# Bacillus subtilis 5-deoxy-glucuronate isomerase (iolB)

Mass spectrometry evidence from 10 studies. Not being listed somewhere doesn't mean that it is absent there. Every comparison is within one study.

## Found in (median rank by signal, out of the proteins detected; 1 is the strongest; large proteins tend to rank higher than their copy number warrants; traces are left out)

cultured cells	rank 590 of 1700 (5 studies, 240 to 1400)
spores	rank 860 of 1500 (2 studies, 790 to 930)
spores and germinating cells	rank 910 of 1500 (1 study)

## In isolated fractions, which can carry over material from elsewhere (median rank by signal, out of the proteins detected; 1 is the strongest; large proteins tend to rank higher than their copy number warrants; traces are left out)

cultured cells, cytosol	rank 140 of 800 (1 study)

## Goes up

transition phase vs late exponential phase, wild type [Bacillus subtilis 168 cells grown in LB]: 3.1× (n=4)

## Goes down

60 min at 54 °C vs before heat shock, ymcA deletion [Bacillus subtilis cultures grown in LB medium at 37 °C]: 2.6× (n=3)
20 h vs 8 h of biofilm growth [pellicle biofilm of Bacillus subtilis NCIB 3610]: 3.2× (n=3)
32 h vs 8 h of biofilm growth [pellicle biofilm of Bacillus subtilis NCIB 3610]: 2.1× (n=3)